LOC103692829 – 60S ribosomal protein L9 in Rattus norvegicus [A0A0G2JXD0]

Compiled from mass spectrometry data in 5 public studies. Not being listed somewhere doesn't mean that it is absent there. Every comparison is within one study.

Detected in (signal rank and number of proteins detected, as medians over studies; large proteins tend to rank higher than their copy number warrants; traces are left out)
thymus | #190 of 3800 (1 study)
periodontal ligament | #390 of 600 (1 study)
neurointermediate lobe of pituitary | #1500 of 7000 (1 study)
skin | #500 of 780 (1 study)
spermatids | #2800 of 4200 (1 study)
Sertoli cells | #3000 of 4400 (1 study)
spermatocytes | #3000 of 4300 (1 study)